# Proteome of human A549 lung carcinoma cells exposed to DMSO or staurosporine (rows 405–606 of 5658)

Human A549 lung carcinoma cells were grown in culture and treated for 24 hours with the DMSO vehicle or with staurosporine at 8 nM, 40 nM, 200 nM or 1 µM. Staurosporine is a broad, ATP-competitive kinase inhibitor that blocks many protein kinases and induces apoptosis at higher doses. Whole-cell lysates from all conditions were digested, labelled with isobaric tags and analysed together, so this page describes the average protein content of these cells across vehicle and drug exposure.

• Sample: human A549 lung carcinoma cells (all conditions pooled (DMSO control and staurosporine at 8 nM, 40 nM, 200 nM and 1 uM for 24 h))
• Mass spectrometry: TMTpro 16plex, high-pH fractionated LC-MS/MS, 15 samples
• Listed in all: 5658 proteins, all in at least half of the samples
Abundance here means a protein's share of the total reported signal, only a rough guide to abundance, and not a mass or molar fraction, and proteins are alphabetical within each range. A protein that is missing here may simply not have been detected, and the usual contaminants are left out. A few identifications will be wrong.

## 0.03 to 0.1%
{"gene": "ABCC1", "protein_name": "Multidrug resistance-associated protein 1"}
{"gene": "ACAT1", "protein_name": "Acetyl-CoA acetyltransferase, mitochondrial"}
{"gene": "ACIN1", "protein_name": "Apoptotic chromatin condensation inducer in the nucleus"}
{"gene": "ACSL3", "protein_name": "Fatty acid CoA ligase Acsl3"}
{"gene": "ACTR2", "protein_name": "Actin-related protein 2"}
{"gene": "ADAR", "protein_name": "Double-stranded RNA-specific adenosine deaminase"}
{"gene": "ADH5", "protein_name": "Alcohol dehydrogenase class-3"}
{"gene": "AHSA1", "protein_name": "Activator of 90 kDa heat shock protein ATPase homolog 1"}
{"gene": "AIFM1", "protein_name": "Apoptosis-inducing factor 1, mitochondrial"}
{"gene": "AIMP1", "protein_name": "Aminoacyl tRNA synthase complex-interacting multifunctional protein 1"}
{"gene": "AKAP12", "protein_name": "A-kinase anchor protein 12"}
{"gene": "ALDH18A1", "protein_name": "Delta-1-pyrroline-5-carboxylate synthase"}
{"gene": "ALDH1B1", "protein_name": "Aldehyde dehydrogenase X, mitochondrial"}
{"gene": "ALDH3A2", "protein_name": "Aldehyde dehydrogenase family 3 member A2"}
{"gene": "ANP32B", "protein_name": "Acidic leucine-rich nuclear phosphoprotein 32 family member B"}
{"gene": "ANXA11", "protein_name": "Annexin A11"}
{"gene": "AP2A1", "protein_name": "AP-2 complex subunit alpha-1"}
{"gene": "APEX1", "protein_name": "DNA repair nuclease/redox regulator APEX1"}
{"gene": "APMAP", "protein_name": "Adipocyte plasma membrane-associated protein"}
{"gene": "APRT", "protein_name": "Adenine phosphoribosyltransferase"}
{"gene": "ATP5PO", "protein_name": "ATP synthase peripheral stalk subunit OSCP, mitochondrial"}
{"gene": "BAZ1B", "protein_name": "Tyrosine-protein kinase BAZ1B"}
{"gene": "BUB3", "protein_name": "Mitotic checkpoint protein BUB3"}
{"gene": "CA12", "protein_name": "Carbonic anhydrase 12"}
{"gene": "CACYBP", "protein_name": "Calcyclin-binding protein"}
{"gene": "CAPN1", "protein_name": "Calpain-1 catalytic subunit"}
{"gene": "CAPZB", "protein_name": "F-actin-capping protein subunit beta"}
{"gene": "CARS1", "protein_name": "Cysteine--tRNA ligase, cytoplasmic"}
{"gene": "CASP8", "protein_name": "Caspase-8"}
{"gene": "CAST", "protein_name": "Calpastatin"}
{"gene": "CCAR2", "protein_name": "Cell cycle and apoptosis regulator protein 2"}
{"gene": "CD44", "protein_name": "CD44 antigen"}
{"gene": "CDK1", "protein_name": "Cyclin-dependent kinase 1"}
{"gene": "CHMP4B", "protein_name": "Charged multivesicular body protein 4b"}
{"gene": "CKAP5", "protein_name": "Cytoskeleton-associated protein 5"}
{"gene": "CLIP1", "protein_name": "CAP-Gly domain-containing linker protein 1"}
{"gene": "CNDP2", "protein_name": "Cytosolic non-specific dipeptidase"}
{"gene": "COMT", "protein_name": "Catechol O-methyltransferase"}
{"gene": "CORO1C", "protein_name": "Coronin-1C"}
{"gene": "COX4I1", "protein_name": "Cytochrome c oxidase subunit 4 isoform 1, mitochondrial"}
{"gene": "CPNE3", "protein_name": "Copine-3"}
{"gene": "CRIP1", "protein_name": "Cysteine-rich protein 1"}
{"gene": "CSDE1", "protein_name": "Cold shock domain-containing protein E1"}
{"gene": "CTSD", "protein_name": "Cathepsin D"}
{"gene": "DCTN1", "protein_name": "Dynactin subunit 1"}
{"gene": "DDOST", "protein_name": "Dolichyl-diphosphooligosaccharide--protein glycosyltransferase 48 kDa subunit"}
{"gene": "DDX18", "protein_name": "ATP-dependent RNA helicase DDX18"}
{"gene": "DDX19A", "protein_name": "ATP-dependent RNA helicase DDX19A"}
{"gene": "DEK", "protein_name": "Protein DEK"}
{"gene": "DHX15", "protein_name": "ATP-dependent RNA helicase DHX15"}
{"gene": "DTYMK", "protein_name": "Thymidylate kinase"}
{"gene": "DYNC1I2", "protein_name": "Cytoplasmic dynein 1 intermediate chain 2"}
{"gene": "DYNLL1", "protein_name": "Dynein light chain 1, cytoplasmic"}
{"gene": "ECH1", "protein_name": "Delta(3,5)-Delta(2,4)-dienoyl-CoA isomerase, mitochondrial"}
{"gene": "EHD2", "protein_name": "EH domain-containing protein 2"}
{"gene": "EIF2S3/EIF2S3B", "protein_name": "Eukaryotic translation initiation factor 2 subunit 3"}
{"gene": "EIF3I", "protein_name": "Eukaryotic translation initiation factor 3 subunit I"}
{"gene": "EIF5", "protein_name": "Eukaryotic translation initiation factor 5"}
{"gene": "ELAVL1", "protein_name": "ELAV-like protein 1"}
{"gene": "EML4", "protein_name": "Echinoderm microtubule-associated protein-like 4"}
{"gene": "EPB41L1", "protein_name": "Band 4.1-like protein 1"}
{"gene": "EPHX1", "protein_name": "Epoxide hydrolase 1"}
{"gene": "ERP44", "protein_name": "Endoplasmic reticulum resident protein 44"}
{"gene": "ESYT1", "protein_name": "Extended synaptotagmin-1"}
{"gene": "FARSB", "protein_name": "Phenylalanine--tRNA ligase beta subunit"}
{"gene": "FDXR", "protein_name": "NADPH:adrenodoxin oxidoreductase, mitochondrial"}
{"gene": "FH", "protein_name": "Fumarate hydratase, mitochondrial"}
{"gene": "FKBP1A", "protein_name": "Peptidyl-prolyl cis-trans isomerase FKBP1A"}
{"gene": "FUS", "protein_name": "RNA-binding protein FUS"}
{"gene": "GCLC", "protein_name": "Glutamate--cysteine ligase catalytic subunit"}
{"gene": "GCLM", "protein_name": "Glutamate--cysteine ligase regulatory subunit"}
{"gene": "GLO1", "protein_name": "Lactoylglutathione lyase"}
{"gene": "GLUD1/GLUD2", "protein_name": "Glutamate dehydrogenase 1, mitochondrial"}
{"gene": "GMPS", "protein_name": "GMP synthase [glutamine-hydrolyzing]"}
{"gene": "GSR", "protein_name": "Glutathione reductase, mitochondrial"}
{"gene": "GSS", "protein_name": "Glutathione synthetase"}
{"gene": "GTF2I", "protein_name": "General transcription factor II-I"}
{"gene": "HARS1", "protein_name": "Histidine--tRNA ligase, cytoplasmic"}
{"gene": "HDGF", "protein_name": "Hepatoma-derived growth factor"}
{"gene": "HINT1", "protein_name": "Adenosine 5'-monophosphoramidase HINT1"}
{"gene": "HK1", "protein_name": "Hexokinase-1"}
{"gene": "HNRNPA0", "protein_name": "Heterogeneous nuclear ribonucleoprotein A0"}
{"gene": "HNRNPH1", "protein_name": "Heterogeneous nuclear ribonucleoprotein H"}
{"gene": "HSD17B10", "protein_name": "3-hydroxyacyl-CoA dehydrogenase type-2"}
{"gene": "HSD17B4", "protein_name": "Peroxisomal multifunctional enzyme type 2"}
{"gene": "HYOU1", "protein_name": "Hypoxia up-regulated protein 1"}
{"gene": "IARS2", "protein_name": "Isoleucine--tRNA ligase, mitochondrial"}
{"gene": "IDE", "protein_name": "Insulin-degrading enzyme"}
{"gene": "IDH3A", "protein_name": "Isocitrate dehydrogenase [NAD] subunit alpha, mitochondrial"}
{"gene": "IGF2BP1", "protein_name": "Insulin-like growth factor 2 mRNA-binding protein 1"}
{"gene": "IPO7", "protein_name": "Importin-7"}
{"gene": "JUP", "protein_name": "Junction plakoglobin"}
{"gene": "KARS1", "protein_name": "Lysine--tRNA ligase"}
{"gene": "KPNA2", "protein_name": "Importin subunit alpha-1"}
{"gene": "LASP1", "protein_name": "LIM and SH3 domain protein 1"}
{"gene": "LBR", "protein_name": "Delta(14)-sterol reductase LBR"}
{"gene": "LMCD1", "protein_name": "LIM and cysteine-rich domains protein 1"}
{"gene": "LMNB2", "protein_name": "Lamin-B2"}
{"gene": "LRRC59", "protein_name": "Leucine-rich repeat-containing protein 59"}
{"gene": "MACF1", "protein_name": "Microtubule-actin cross-linking factor 1, isoforms 1/2/3/4/5"}
{"gene": "MAPRE1", "protein_name": "Microtubule-associated protein RP/EB family member 1"}
{"gene": "MCM2", "protein_name": "DNA replication licensing factor MCM2"}
{"gene": "MCM5", "protein_name": "DNA replication licensing factor MCM5"}
{"gene": "MCM6", "protein_name": "DNA replication licensing factor MCM6"}
{"gene": "METAP2", "protein_name": "Methionine aminopeptidase 2"}
{"gene": "MISP", "protein_name": "Mitotic interactor and substrate of PLK1"}
{"gene": "MKI67", "protein_name": "Proliferation marker protein Ki-67"}
{"gene": "MSH2", "protein_name": "DNA mismatch repair protein Msh2"}
{"gene": "MTREX", "protein_name": "Exosome RNA helicase MTR4"}
{"gene": "MYBBP1A", "protein_name": "Myb-binding protein 1A"}
{"gene": "NAP1L1", "protein_name": "Nucleosome assembly protein 1-like 1"}
{"gene": "NIPSNAP1", "protein_name": "Protein NipSnap homolog 1"}
{"gene": "NOLC1", "protein_name": "Nucleolar and coiled-body phosphoprotein 1"}
{"gene": "NSF", "protein_name": "Vesicle-fusing ATPase"}
{"gene": "NSFL1C", "protein_name": "NSFL1 cofactor p47"}
{"gene": "OLA1", "protein_name": "Obg-like ATPase 1"}
{"gene": "PAFAH1B1", "protein_name": "Platelet-activating factor acetylhydrolase IB subunit beta"}
{"gene": "PEPD", "protein_name": "Xaa-Pro dipeptidase"}
{"gene": "PGRMC2", "protein_name": "Membrane-associated progesterone receptor component 2"}
{"gene": "PLIN3", "protein_name": "Perilipin-3"}
{"gene": "POR", "protein_name": "NADPH--cytochrome P450 reductase"}
{"gene": "PPP1R12A", "protein_name": "Protein phosphatase 1 regulatory subunit 12A"}
{"gene": "PRDX3", "protein_name": "Thioredoxin-dependent peroxide reductase, mitochondrial"}
{"gene": "PRDX4", "protein_name": "Peroxiredoxin-4"}
{"gene": "PRKCSH", "protein_name": "Glucosidase 2 subunit beta"}
{"gene": "PRMT1", "protein_name": "Protein arginine N-methyltransferase 1"}
{"gene": "PSAT1", "protein_name": "Phosphoserine aminotransferase"}
{"gene": "PSMA2", "protein_name": "Proteasome subunit alpha type-2"}
{"gene": "PSMA6", "protein_name": "Proteasome subunit alpha type-6"}
{"gene": "PSMC2", "protein_name": "26S proteasome regulatory subunit 7"}
{"gene": "PSMC5", "protein_name": "26S proteasome regulatory subunit 8"}
{"gene": "PSMD11", "protein_name": "26S proteasome non-ATPase regulatory subunit 11"}
{"gene": "PSMD12", "protein_name": "26S proteasome non-ATPase regulatory subunit 12"}
{"gene": "PSMD7", "protein_name": "26S proteasome non-ATPase regulatory subunit 7"}
{"gene": "PTBP1", "protein_name": "Polypyrimidine tract-binding protein 1"}
{"gene": "PTGR1", "protein_name": "Prostaglandin reductase 1"}
{"gene": "PTMA", "protein_name": "Prothymosin alpha"}
{"gene": "PYGL", "protein_name": "Glycogen phosphorylase, liver form"}
{"gene": "RAB10", "protein_name": "Ras-related protein Rab-10"}
{"gene": "RAB11B/RAB11A", "protein_name": "Ras-related protein Rab-11B"}
{"gene": "RAD50", "protein_name": "DNA repair protein RAD50"}
{"gene": "RAI14", "protein_name": "Ankycorbin"}
{"gene": "RDX", "protein_name": "Radixin"}
{"gene": "RNPEP", "protein_name": "Aminopeptidase B"}
{"gene": "ROCK2", "protein_name": "Rho-associated protein kinase 2"}
{"gene": "RPA2", "protein_name": "Replication protein A 32 kDa subunit"}
{"gene": "RPL13", "protein_name": "Large ribosomal subunit protein eL13"}
{"gene": "RPL13A", "protein_name": "Large ribosomal subunit protein uL13"}
{"gene": "RPL17", "protein_name": "Large ribosomal subunit protein uL22"}
{"gene": "RPL27A", "protein_name": "Large ribosomal subunit protein uL15"}
{"gene": "RPL28", "protein_name": "Large ribosomal subunit protein eL28"}
{"gene": "RPL31", "protein_name": "Large ribosomal subunit protein eL31"}
{"gene": "RPL34", "protein_name": "Large ribosomal subunit protein eL34"}
{"gene": "RPL35A", "protein_name": "Large ribosomal subunit protein eL33"}
{"gene": "RPL36A", "protein_name": "Large ribosomal subunit protein eL42"}
{"gene": "RPLP2", "protein_name": "Large ribosomal subunit protein P2"}
{"gene": "RPS13", "protein_name": "Small ribosomal subunit protein uS15"}
{"gene": "RPS20", "protein_name": "Small ribosomal subunit protein uS10"}
{"gene": "RTCB", "protein_name": "RNA-splicing ligase RtcB homolog"}
{"gene": "RUVBL1", "protein_name": "RuvB-like 1"}
{"gene": "SAE1", "protein_name": "SUMO-activating enzyme subunit 1"}
{"gene": "SART3", "protein_name": "Spliceosome associated factor 3, U4/U6 recycling protein"}
{"gene": "SDHA", "protein_name": "Succinate dehydrogenase [ubiquinone] flavoprotein subunit, mitochondrial"}
{"gene": "SEC13", "protein_name": "Protein SEC13 homolog"}
{"gene": "SEC23IP", "protein_name": "SEC23-interacting protein"}
{"gene": "SERBP1", "protein_name": "SERPINE1 mRNA-binding protein 1"}
{"gene": "SERPINB6", "protein_name": "Serpin B6"}
{"gene": "SF3B1", "protein_name": "Splicing factor 3B subunit 1"}
{"gene": "SHTN1", "protein_name": "Shootin-1"}
{"gene": "SMC1A", "protein_name": "Structural maintenance of chromosomes protein 1A"}
{"gene": "SMC4", "protein_name": "Structural maintenance of chromosomes protein 4"}
{"gene": "SNRNP70", "protein_name": "U1 small nuclear ribonucleoprotein 70 kDa"}
{"gene": "SNRPB/SNRPN", "protein_name": "Small nuclear ribonucleoprotein-associated proteins B and B'"}
{"gene": "SNU13", "protein_name": "NHP2-like protein 1"}
{"gene": "SPAG9", "protein_name": "C-Jun-amino-terminal kinase-interacting protein 4"}
{"gene": "SPR", "protein_name": "Sepiapterin reductase"}
{"gene": "SRP54", "protein_name": "Signal recognition particle subunit SRP54"}
{"gene": "SRP72", "protein_name": "Signal recognition particle subunit SRP72"}
{"gene": "SRRT", "protein_name": "Serrate RNA effector molecule homolog"}
{"gene": "TBCA", "protein_name": "Tubulin-specific chaperone A"}
{"gene": "TCOF1", "protein_name": "Treacle protein"}
{"gene": "TFAM", "protein_name": "Transcription factor A, mitochondrial"}
{"gene": "THRAP3", "protein_name": "Thyroid hormone receptor-associated protein 3"}
{"gene": "TMED10", "protein_name": "Transmembrane emp24 domain-containing protein 10"}
{"gene": "TMOD3", "protein_name": "Tropomodulin-3"}
{"gene": "TMPO", "protein_name": "Lamina-associated polypeptide 2, isoform alpha"}
{"gene": "TNPO1", "protein_name": "Transportin-1"}
{"gene": "TNS3", "protein_name": "Tensin-3"}
{"gene": "TOMM70", "protein_name": "Mitochondrial import receptor subunit TOM70"}
{"gene": "TP53I3", "protein_name": "Quinone oxidoreductase PIG3"}
{"gene": "TPD52L2", "protein_name": "Tumor protein D54"}
{"gene": "TRIM16", "protein_name": "Tripartite motif-containing protein 16"}
{"gene": "TRIM25", "protein_name": "E3 ubiquitin/ISG15 ligase TRIM25"}
{"gene": "TRIM28", "protein_name": "Transcription intermediary factor 1-beta"}
{"gene": "TUBB3", "protein_name": "Tubulin beta-3 chain"}
{"gene": "UBA2", "protein_name": "SUMO-activating enzyme subunit 2"}
{"gene": "UGP2", "protein_name": "UTP--glucose-1-phosphate uridylyltransferase"}
{"gene": "UMPS", "protein_name": "Uridine 5'-monophosphate synthase"}
{"gene": "USP5", "protein_name": "Ubiquitin carboxyl-terminal hydrolase 5"}
{"gene": "VARS1", "protein_name": "Valine--tRNA ligase"}
{"gene": "VDAC2", "protein_name": "Non-selective voltage-gated ion channel VDAC2"}
{"gene": "YARS1", "protein_name": "Tyrosine--tRNA ligase, cytoplasmic"}